**Rattus norvegicus Fam3a (FAM3 metabolism regulating signaling molecule A) [B5DFJ2]**

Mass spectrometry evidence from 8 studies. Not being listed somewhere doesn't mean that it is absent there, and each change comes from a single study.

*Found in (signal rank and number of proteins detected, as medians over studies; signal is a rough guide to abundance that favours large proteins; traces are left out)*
  prostate  #2000 of 3900 (1 study)
  INS-1E cells  #3400 of 10000 (1 study)
  cultured neuronal cells  #3400 of 6300 (1 study)
  atrial cardiomyocytes  #2900 of 4400 (1 study)
  bone marrow mesenchymal stromal cells  #3700 of 7300 (1 study)
  INS-1 cells  #3200 of 5000 (1 study)
  heart primordium  #4900 of 7200 (1 study)

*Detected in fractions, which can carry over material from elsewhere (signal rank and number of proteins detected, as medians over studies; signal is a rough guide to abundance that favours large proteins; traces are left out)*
  INS-1E cells, membranes  #1800 of 9300 (1 study)

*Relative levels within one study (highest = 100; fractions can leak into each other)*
  fractions of INS-1E cells: membranes 100, whole 41, nucleus 26

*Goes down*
  3 days of differentiation vs undifferentiated myoblasts — membrane-enriched fraction of rat L6 myoblast cell line differentiated into myotubes — 1.6× (n=3)
  7-day myotubes vs undifferentiated myoblasts — membrane-enriched fraction of rat L6 myoblast cell line differentiated into myotubes — 2.2× (n=3)

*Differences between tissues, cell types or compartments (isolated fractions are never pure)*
  membrane fraction vs total lysate — Rattus norvegicus INS-1E cells — 2× higher (n=3)
  nucleus vs total lysate — Rattus norvegicus INS-1E cells — 1.6× lower (n=3)